**Parm1 – Prostate androgen-regulated mucin-like protein 1 homolog, Mus musculus**

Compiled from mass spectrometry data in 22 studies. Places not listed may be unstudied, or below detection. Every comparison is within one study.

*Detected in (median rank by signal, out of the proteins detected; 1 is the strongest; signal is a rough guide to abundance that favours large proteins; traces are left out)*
* pancreatic cancer cells [#2100 of 7100 (1 study)]
* colon epithelial cells [#2400 of 6800 (3 studies, 2200 to 4800)]
* cultured hippocampal neurons [#2100 of 4400 (1 study)]
* KPK cells [#1900 of 3700 (1 study)]
* colon epithelium (Mus musculus with Citrobacter rodentium) [#2800 of 6300 (1 study)]
* GT1-7 cells [#2300 of 3700 (1 study)]
* heart [#2800 of 4600 (2 studies, 2300 to 3300)]
* heart left ventricle [#2900 of 5100 (1 study)]
* embryo head [#4200 of 7400 (1 study)]
* brain [#5200 of 8300 (1 study)]
* pancreas [#5200 of 7900 (1 study)]
* dorsal root ganglion [#5500 of 7900 (3 studies, 3100 to 6300)]

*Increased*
* cultured dorsal root ganglion explants of adult wild-type mice; oxaliplatin (50 uM, 48 h) vs vehicle: 1.7× (n=4)
* heart tissue of mice; heterozygous Chchd10 mutant knock-in vs wild type: 1.5× (n=4)
* Slc33a1 knockout KPK mouse lung cancer cells; Slc33a1 knockout with empty vector vs Slc33a1 cDNA add-back: 1.7× (n=3)
* subcutaneous white adipose tissue of male C57BL/6J mice; cold (5 °C) vs thermoneutral (30 °C), 3 weeks: 2.1× (n=5)

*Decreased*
* cranial motor neurons induced from mouse embryonic stem cells; cyclopiazonic acid (36 h) vs untreated: 1.6× (n=2)
* pancreas of mice; cerulein-induced acute pancreatitis vs sham: 1.8× (n=6)

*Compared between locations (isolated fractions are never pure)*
* Mus musculus; cTECs vs mTECs: 1.5× lower (n=3)

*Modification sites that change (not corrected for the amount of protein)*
* T178 O-GalNAc glycosylation (Q923D3): submandibular gland of six-month-old male mice; Galnt3 knockout vs wild type: 1.4× lower (n=2)
* T73 O-GalNAc glycosylation (Q923D3): submandibular gland of six-month-old female mice; Galnt3 knockout vs wild type: 4.1× lower (n=2)
* T73 O-GalNAc glycosylation (Q923D3): submandibular gland of six-month-old male mice; Galnt3 knockout vs wild type: 1.4× lower (n=2)
* Y282 phosphotyrosine (Q923D3): mouse NMuMG mammary epithelial cells stably expressing the indicated construct; Fgfr2 lacking exon 18 vs full-length Fgfr2: quantified only in Fgfr2-FL (n=3)